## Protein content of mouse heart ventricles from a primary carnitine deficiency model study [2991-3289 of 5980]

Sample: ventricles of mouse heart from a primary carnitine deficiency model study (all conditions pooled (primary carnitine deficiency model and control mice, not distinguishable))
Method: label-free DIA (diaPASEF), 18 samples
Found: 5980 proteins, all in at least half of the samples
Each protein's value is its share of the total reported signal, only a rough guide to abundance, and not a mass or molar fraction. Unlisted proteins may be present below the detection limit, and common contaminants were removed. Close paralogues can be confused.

rank	gene name	protein name	abundance (ppm)	seen in
2991	Top1	DNA topoisomerase 1	24	18/18
2992	Bag5	BAG family molecular chaperone regulator 5	24	18/18
2993	Man2c1	Alpha-mannosidase 2C1	24	18/18
2994	Ado	2-aminoethanethiol dioxygenase	24	18/18
2995	Htatsf1	17S U2 SnRNP complex component HTATSF1	24	18/18
2996	Orm1	Alpha-1-acid glycoprotein 1	24	18/18
2997	Fcgrt	IgG receptor FcRn large subunit p51	24	18/18
2998	Pkn1	Serine/threonine-protein kinase N1	24	18/18
2999	Rbm10	RNA-binding protein 10	24	18/18
3000	Gng11	Guanine nucleotide-binding protein G(I)/G(S)/G(O) subunit gamma-11	24	18/18
3001	Ddx21	Nucleolar RNA helicase 2	24	18/18
3002	Snf8	Vacuolar-sorting protein SNF8	24	18/18
3003	Snx9	Sorting nexin-9	24	18/18
3004	Gaa	Lysosomal alpha-glucosidase	24	18/18
3005	Hs1bp3	HCLS1-binding protein 3	24	18/18
3006	Usp19	Ubiquitin carboxyl-terminal hydrolase 19	24	18/18
3007	Rps6ka4	Ribosomal protein S6 kinase alpha-4	24	18/18
3008	Ufl1	E3 UFM1-protein ligase 1	24	18/18
3009	Marchf5	E3 ubiquitin-protein ligase MARCHF5	24	18/18
3010	Tnfaip8	Tumor necrosis factor alpha-induced protein 8	24	18/18
3011	Fbxo22	F-box only protein 22	24	18/18
3012	Hp	Haptoglobin	24	15/18
3013	Adi1	Acireductone dioxygenase	24	18/18
3014	Ubqln4	Ubiquilin-4	24	18/18
3015	Rbpms2	RNA-binding protein with multiple splicing 2	24	18/18
3016	Nras	GTPase NRas	24	18/18
3017	Klhl31	Kelch-like protein 31	24	18/18
3018	Lrrc57	Leucine-rich repeat-containing protein 57	24	18/18
3019	Map1s	Microtubule-associated protein 1S	24	18/18
3020	Hycc1	Hyccin	24	18/18
3021	Erap1	Endoplasmic reticulum aminopeptidase 1	24	18/18
3022	Eftud2	116 kDa U5 small nuclear ribonucleoprotein component	23	18/18
3023	Hbs1l	HBS1-like protein	23	18/18
3024	Prrc2c	Protein PRRC2C	23	18/18
3025	Btf3	Transcription factor BTF3	23	18/18
3026	Lifr	Leukemia inhibitory factor receptor	23	18/18
3027	Fnta	Protein farnesyltransferase/geranylgeranyltransferase type-1 subunit alpha	23	18/18
3028	Ociad2	OCIA domain-containing protein 2	23	18/18
3029	Gbp2	Guanylate-binding protein 2	23	18/18
3030	Chid1	Chitinase domain-containing protein 1	23	18/18
3031	Cwc15	Spliceosome-associated protein CWC15 homolog	23	18/18
3032	Cyp2d22	Cytochrome P450	23	18/18
3033	Srsf5	Serine/arginine-rich splicing factor 5	23	18/18
3034	Prkaa1	5'-AMP-activated protein kinase catalytic subunit alpha-1	23	18/18
3035	Nrdc	Nardilysin	23	18/18
3036	Lztfl1	Leucine zipper transcription factor-like protein 1	23	18/18
3037	Acot8	Acyl-coenzyme A thioesterase 8	23	18/18
3038	Erc1	ELKS/Rab6-interacting/CAST family member 1	23	18/18
3039	Stx17	Syntaxin-17	23	18/18
3040	Usp47	Ubiquitin carboxyl-terminal hydrolase 47	23	18/18
3041	Klc1	Kinesin light chain 1	23	18/18
3042	Fem1aa	Protein fem-1 homolog A-A	23	18/18
3043	Hdgfl2	Hepatoma-derived growth factor-related protein 2	23	18/18
3044	Scfd1	Sec1 family domain-containing protein 1	23	18/18
3045	Brap	BRCA1-associated protein	23	18/18
3046	Rbm12	RNA-binding protein 12	23	18/18
3047	Igkv8-28	Immunoglobulin kappa variable 8-28	23	18/18
3048	Mkrn2	E3 ubiquitin-protein ligase makorin-2	23	18/18
3049	Psme3	Proteasome activator complex subunit 3	23	18/18
3050	Fkbp5	Peptidyl-prolyl cis-trans isomerase FKBP5	23	18/18
3051	Ap3d1	AP-3 complex subunit delta-1	23	18/18
3052	Srpk1	SRSF protein kinase 1	23	18/18
3053	Rae1	mRNA export factor	23	18/18
3054	Niban2	Protein Niban 2	23	18/18
3055	Filip1	Filamin-A-interacting protein 1	23	18/18
3056	Atp2b4	Plasma membrane calcium-transporting ATPase 4	23	18/18
3057	Nbas	Neuroblastoma-amplified sequence	23	18/18
3058	Gapvd1	GTPase-activating protein and VPS9 domain-containing protein 1	23	18/18
3059	Pxdn	Peroxidasin homolog	23	18/18
3060	Ubr3	E3 ubiquitin-protein ligase UBR3	23	18/18
3061	Pcolce	Procollagen C-endopeptidase enhancer 1	23	18/18
3062	Vwf	von Willebrand factor	23	18/18
3063	Usp24	Ubiquitin carboxyl-terminal hydrolase 24	23	18/18
3064	Pecr	Peroxisomal trans-2-enoyl-CoA reductase	23	18/18
3065	Pym1	Partner of Y14 and mago	23	18/18
3066	Rpa2	Replication protein A 32 kDa subunit	23	18/18
3067	Fntb	Protein farnesyltransferase subunit beta	23	18/18
3068	Cdk5rap3	CDK5 regulatory subunit-associated protein 3	23	18/18
3069	Pspc1	Paraspeckle component 1	23	18/18
3070	Syne2	Nesprin-2	23	18/18
3071	Commd3	COMM domain-containing protein 3	23	18/18
3072	Kif1b	Kinesin-like protein KIF1B	23	18/18
3073	Slc25a40	Mitochondrial glutathione transporter SLC25A40	23	18/18
3074	Ufsp2	Ufm1-specific protease 2	23	18/18
3075	Stbd1	Starch-binding domain-containing protein 1	23	18/18
3076	Klc2	Kinesin light chain 2	23	18/18
3077	Aplp2	Amyloid beta precursor like protein 2	22	18/18
3078	Setd3	Actin-histidine N-methyltransferase	22	18/18
3079	Syne1	Nesprin-1	22	18/18
3080	Dnah2	Dynein axonemal heavy chain 2	22	18/18
3081	Ate1	Arginyl-tRNA--protein transferase 1	22	18/18
3082	Chordc1	Cysteine and histidine-rich domain-containing protein 1	22	18/18
3083	Cers4	Ceramide synthase 4	22	18/18
3084	Ighv6-3	Immunoglobulin heavy variable 6-3	22	18/18
3085	Ptpmt1	Phosphatidylglycerophosphatase and protein-tyrosine phosphatase 1	22	18/18
3086	Alox5	Polyunsaturated fatty acid 5-lipoxygenase	22	18/18
3087	Tmed1	Transmembrane emp24 domain-containing protein 1	22	18/18
3088	Ubtf	Nucleolar transcription factor 1	22	18/18
3089	Mboat7	Membrane-bound acylglycerophosphatidylinositol O-acyltransferase MBOAT7	22	18/18
3090	Tspan9	Tetraspanin-9	22	18/18
3091	Git1	ARF GTPase-activating protein GIT1	22	18/18
3092	Arfgef2	Brefeldin A-inhibited guanine nucleotide-exchange protein 2	22	18/18
3093	Ptp4a1	Protein tyrosine phosphatase type IVA 1	22	18/18
3094	Pcna	Proliferating cell nuclear antigen	22	18/18
3095	Stat5a	Signal transducer and activator of transcription 5A	22	18/18
3096	Son	Protein SON	22	18/18
3097	Mapk8ip3	C-Jun-amino-terminal kinase-interacting protein 3	22	18/18
3098	Hook3	Protein Hook homolog 3	22	18/18
3099	Ppp2r5d	Serine/threonine-protein phosphatase 2A 56 kDa regulatory subunit	22	18/18
3100	Gucy1b1	Guanylate cyclase soluble subunit beta-1	22	18/18
3101	Slc25a29	Mitochondrial basic amino acids transporter	22	18/18
3102	Nt5c1a	Cytosolic 5'-nucleotidase 1A	22	18/18
3103	Zhx2	Zinc fingers and homeoboxes protein 2	22	18/18
3104	Rangap1	Ran GTPase-activating protein 1	22	18/18
3105	Bcl7b	B-cell CLL/lymphoma 7 protein family member B	22	18/18
3106	Agpat5	1-acyl-sn-glycerol-3-phosphate acyltransferase epsilon	22	18/18
3107	Prkg1	cGMP-dependent protein kinase 1	22	18/18
3108	Igkv6-15	Immunoglobulin kappa variable 6-15	22	18/18
3109	Eea1	Early endosome antigen 1	22	18/18
3110	Fv1	Friend virus susceptibility protein 1	22	18/18
3111	Kcnq1	Potassium voltage-gated channel subfamily KQT member 1	22	18/18
3112	Exoc8	Exocyst complex component 8	22	18/18
3113	Spag7	Sperm-associated antigen 7	22	18/18
3114	Itga5	Integrin alpha-5	22	18/18
3115	Clasp2	CLIP-associating protein 2	22	18/18
3116	Rpl39	Large ribosomal subunit protein eL39	22	18/18
3117	Pip4k2c	Phosphatidylinositol 5-phosphate 4-kinase type-2 gamma	22	18/18
3118	Acbd5	Acyl-CoA-binding domain-containing protein 5	22	18/18
3119	Ass1	Argininosuccinate synthase	22	18/18
3120	Col4a4	Collagen alpha-4(IV) chain	22	18/18
3121	Dcaf6	DDB1- and CUL4-associated factor 6	22	18/18
3122	Tut7	Terminal uridylyltransferase 7	22	18/18
3123	Syap1	Synapse-associated protein 1	22	18/18
3124	Gbp8	Guanylate-binding protein 8	22	18/18
3125	Tmem53	Transmembrane protein 53	22	18/18
3126	Ppp2r5e	Serine/threonine-protein phosphatase 2A 56 kDa regulatory subunit epsilon isoform	22	18/18
3127	Eif3m	Eukaryotic translation initiation factor 3 subunit M	22	18/18
3128	Phkg1	Phosphorylase b kinase gamma catalytic chain, skeletal muscle/heart isoform	22	18/18
3129	Acaca	Acetyl-CoA carboxylase 1	22	18/18
3130	Lamtor3	Ragulator complex protein LAMTOR3	22	18/18
3131	Plxdc2	Plexin domain-containing protein 2	22	18/18
3132	Dpm3	Dolichol-phosphate mannosyltransferase subunit 3	22	18/18
3133	Chtop	Chromatin target of PRMT1 protein	22	18/18
3134	Rcn1	Reticulocalbin-1	22	18/18
3135	Slc25a24	Mitochondrial adenyl nucleotide antiporter SLC25A24	22	18/18
3136	Iglv2	Immunoglobulin lambda variable 2	22	18/18
3137	Uros	Uroporphyrinogen-III synthase	22	18/18
3138	Tjap1	Tight junction-associated protein 1	22	18/18
3139	Elp2	Elongator complex protein 2	22	18/18
3140	Dctn6	Dynactin subunit 6	22	18/18
3141	Ankrd17	Ankyrin repeat domain-containing protein 17	21	18/18
3142	Nfia	Nuclear factor 1 A-type	21	18/18
3143	Cav2	Caveolin-2	21	18/18
3144	Mta2	Metastasis-associated protein MTA2	21	18/18
3145	Slc27a4	Long-chain fatty acid transport protein 4	21	18/18
3146	Stxbp1	Syntaxin-binding protein 1	21	18/18
3147	Otud6b	Deubiquitinase OTUD6B	21	18/18
3148	Inf2	Inverted formin-2	21	18/18
3149	Tnpo3	Transportin-3	21	18/18
3150	Lipt1	Lipoyl amidotransferase LIPT1, mitochondrial	21	18/18
3151	Abcb6	ATP-binding cassette sub-family B member 6	21	18/18
3152	Sf1	Splicing factor 1	21	18/18
3153	Pfdn4	Prefoldin subunit 4	21	18/18
3154	Akap6	A kinase (PRKA) anchor protein 6	21	18/18
3155	Ap3s2	AP-3 complex subunit sigma-2	21	18/18
3156	Pgam5	Serine/threonine-protein phosphatase PGAM5, mitochondrial	21	18/18
3157	Nup214	Nuclear pore complex protein Nup214	21	18/18
3158	Alpk3	Alpha-protein kinase 3	21	18/18
3159	Ighv9-2	Immunoglobulin heavy variable V9-2	21	18/18
3160	Eif2b5	Translation initiation factor eIF2B subunit epsilon	21	18/18
3161	Epm2aip1	EPM2A-interacting protein 1	21	18/18
3162	Ddi2	Protein DDI1 homolog 2	21	18/18
3163	Trim63	E3 ubiquitin-protein ligase TRIM63	21	18/18
3164	Slc2a1	Solute carrier family 2, facilitated glucose transporter member 1	21	18/18
3165	Ppig	Peptidyl-prolyl cis-trans isomerase G	21	18/18
3166	Pon2	Serum paraoxonase/arylesterase 2	21	18/18
3167	Rbp4	Retinol-binding protein 4	21	18/18
3168	Cgnl1	Cingulin-like protein 1	21	18/18
3169	Nrm	Nurim	21	18/18
3170	Lyrm2	LYR motif-containing protein 2	21	18/18
3171	Rab4a	Ras-related protein Rab-4A	21	18/18
3172	Rab3gap2	Rab3 GTPase-activating protein non-catalytic subunit	21	18/18
3173	Dynlt3	Dynein light chain Tctex-type 3	21	18/18
3174	Smtn	Smoothelin	21	18/18
3175	Ppm1f	Protein phosphatase 1F	21	18/18
3176	Vcan	Versican core protein	21	18/18
3177	Gna13	Guanine nucleotide-binding protein subunit alpha-13	21	18/18
3178	C5	Complement C5	21	18/18
3179	Ugdh	UDP-glucose 6-dehydrogenase	21	18/18
3180	Poglut1	Protein O-glucosyltransferase 1	21	18/18
3181	Ctsa	Lysosomal protective protein	21	18/18
3182	Top3a	DNA topoisomerase 3-alpha	21	15/18
3183	Lancl2	LanC-like protein 2	21	18/18
3184	Abca2	ATP-binding cassette sub-family A member 2	21	17/18
3185	Myct1	Myc target protein 1	21	18/18
3186	Fyn	Tyrosine-protein kinase Fyn	21	18/18
3187	Dnajc15	DnaJ homolog subfamily C member 15	21	18/18
3188	Chchd5	Coiled-coil-helix-coiled-coil-helix domain-containing protein 5	21	18/18
3189	Hacd3	Very-long-chain (3R)-3-hydroxyacyl-CoA dehydratase 3	21	18/18
3190	Mul1	Mitochondrial ubiquitin ligase activator of NFKB 1	21	18/18
3191	Col12a1	Collagen alpha-1(XII) chain	21	18/18
3192	Pm20d1	N-fatty-acyl-amino acid synthase/hydrolase PM20D1	21	18/18
3193	Arhgap17	Rho GTPase-activating protein 17	21	18/18
3194	Dpagt1	UDP-N-acetylglucosamine--dolichyl-phosphate N-acetylglucosaminephosphotransferase	21	18/18
3195	Pofut2	GDP-fucose protein O-fucosyltransferase 2	21	18/18
3196	Lpin1	Phosphatidate phosphatase LPIN1	21	18/18
3197	Tsr2	Pre-rRNA-processing protein TSR2 homolog	21	18/18
3198	Ctsc	Dipeptidyl peptidase 1	21	18/18
3199	Cars1	Cysteine--tRNA ligase, cytoplasmic	21	18/18
3200	Lemd2	LEM domain-containing protein 2	21	18/18
3201	Aldh1l1	Cytosolic 10-formyltetrahydrofolate dehydrogenase	21	18/18
3202	Cdkn2c	Cyclin-dependent kinase 4 inhibitor C	21	18/18
3203	Corin	Atrial natriuretic peptide-converting enzyme	21	18/18
3204	Rab24	Ras-related protein Rab-24	21	18/18
3205	Abcc4	ATP-binding cassette sub-family C member 4	21	18/18
3206	Mocs3	Adenylyltransferase and sulfurtransferase MOCS3	21	18/18
3207	Smad4	Mothers against decapentaplegic homolog 4	21	18/18
3208	Itgav	Integrin alpha-V	21	18/18
3209	Letmd1	LETM1 domain-containing protein 1	21	18/18
3210	Atp8a1	Phospholipid-transporting ATPase IA	21	18/18
3211	Tapbp	Tapasin	21	18/18
3212	Fam98a	Protein FAM98A	21	18/18
3213	Arhgap21	Rho GTPase-activating protein 21	21	18/18
3214	Wls	Protein wntless homolog	21	18/18
3215	Ptgis	Prostacyclin synthase	21	18/18
3216	Ei24	Etoposide-induced protein 2.4	21	18/18
3217	Mtpn	Myotrophin	21	18/18
3218	Kif13a	Kinesin-like protein KIF13A	21	18/18
3219	Prnp	Major prion protein	20	18/18
3220	Abraxas2	BRISC complex subunit Abraxas 2	20	18/18
3221	Praf2	PRA1 family protein 2	20	18/18
3222	Enpp4	Bis(5'-adenosyl)-triphosphatase enpp4	20	18/18
3223	Igkv8-24	Immunoglobulin kappa chain variable 8-24	20	18/18
3224	Fam120c	Constitutive coactivator of PPAR-gamma-like protein 2	20	18/18
3225	Pck2	Phosphoenolpyruvate carboxykinase [GTP], mitochondrial	20	18/18
3226	Tacc1	Transforming acidic coiled-coil-containing protein 1	20	18/18
3227	Crybg3	Beta/gamma crystallin domain-containing protein 3	20	18/18
3228	Ppp1r3d	Protein phosphatase 1 regulatory subunit	20	18/18
3229	Rad21	Double-strand-break repair protein rad21 homolog	20	18/18
3230	Brcc3	Lys-63-specific deubiquitinase BRCC36	20	18/18
3231	Lyrm1	LYR motif-containing protein 1	20	18/18
3232	Myef2	Myelin expression factor 2	20	18/18
3233	Tbcel	Tubulin-specific chaperone cofactor E-like protein	20	18/18
3234	Mtif3	Translation initiation factor IF-3, mitochondrial	20	18/18
3235	Sil1	Nucleotide exchange factor SIL1	20	18/18
3236	Cnot1	CCR4-NOT transcription complex subunit 1	20	18/18
3237	Igkv6-32	Immunoglobulin kappa variable 6-32	20	18/18
3238	Rab35	Ras-related protein Rab-35	20	18/18
3239	Igkv6-14	Immunoglobulin kappa variable 6-14	20	18/18
3240	Sp100	Nuclear autoantigen Sp-100	20	18/18
3241	Ccar2	Cell cycle and apoptosis regulator protein 2	20	18/18
3242	Ddo	D-aspartate oxidase	20	18/18
3243	Psmg2	Proteasome assembly chaperone 2	20	18/18
3244	Cog5	Conserved oligomeric Golgi complex subunit 5	20	18/18
3245	Thbs1	Thrombospondin-1	20	18/18
3246	Vps45	Vacuolar protein sorting-associated protein 45	20	18/18
3247	Taok3	Serine/threonine-protein kinase TAO3	20	18/18
3248	Uchl5	Ubiquitin carboxyl-terminal hydrolase isozyme L5	20	18/18
3249	Pkia	cAMP-dependent protein kinase inhibitor alpha	20	18/18
3250	Nt5dc2	5'-nucleotidase domain-containing 2	20	18/18
3251	Hnrnpdl	Heterogeneous nuclear ribonucleoprotein D-like	20	18/18
3252	Tjp2	Tight junction protein 2	20	18/18
3253	Trim25	E3 ubiquitin/ISG15 ligase TRIM25	20	18/18
3254	Wasf2	Actin-binding protein WASF2	20	18/18
3255	Exoc4	Exocyst complex component 4	20	18/18
3256	Exoc1	Exocyst complex component 1	20	18/18
3257	Tm9sf4	Transmembrane 9 superfamily member 4	20	18/18
3258	Serpina3n	Serine protease inhibitor A3N	20	18/18
3259	Triobp	TRIO and F-actin-binding protein	20	18/18
3260	Ptgfrn	Prostaglandin F2 receptor negative regulator	20	18/18
3261	Borcs5	BLOC-1-related complex subunit 5	20	18/18
3262	Trmt112	Multifunctional methyltransferase subunit TRM112-like protein	20	18/18
3263	Epb41l3	Band 4.1-like protein 3	20	18/18
3264	Rbm20	RNA-binding protein 20	20	18/18
3265	Smtnl2	Smoothelin-like protein 2	20	18/18
3266	Tmem256	Transmembrane protein 256	20	18/18
3267	Coro7	Coronin-7	20	18/18
3268	Luc7l3	Luc7-like protein 3	20	18/18
3269	Ighv14-2	Immunoglobulin heavy variable 14-2	20	18/18
3270	Ripor3	RIPOR family member 3	20	18/18
3271	Pin4	Peptidyl-prolyl cis-trans isomerase NIMA-interacting 4	20	18/18
3272	Mettl9	Protein-L-histidine N-pros-methyltransferase	20	18/18
3273	Abhd18	Protein ABHD18	20	18/18
3274	Vps35l	VPS35 endosomal protein-sorting factor-like	20	18/18
3275	Tsc22d4	TSC22 domain family protein 4	20	18/18
3276	Tmem63b	Mechanosensitive cation channel TMEM63B	20	18/18
3277	Synj1	Synaptojanin-1	20	18/18
3278	Mrpl33	Large ribosomal subunit protein bL33m	20	18/18
3279	Snx1	Sorting nexin-1	20	18/18
3280	Dhx30	ATP-dependent RNA helicase DHX30	20	18/18
3281	Atg12	Ubiquitin-like protein ATG12	20	18/18
3282	Ergic1	Endoplasmic reticulum-Golgi intermediate compartment protein 1	20	18/18
3283	Tmem47	Transmembrane protein 47	20	18/18
3284	Necap1	Adaptin ear-binding coat-associated protein 1	20	18/18
3285	Ppt2	Lysosomal thioesterase PPT2	20	18/18
3286	Prune2	Protein prune homolog 2	20	18/18
3287	Sntb1	Beta-1-syntrophin	20	18/18
3288	Sec62	Translocation protein SEC62	20	18/18
3289	Saraf	Store-operated calcium entry-associated regulatory factor	20	18/18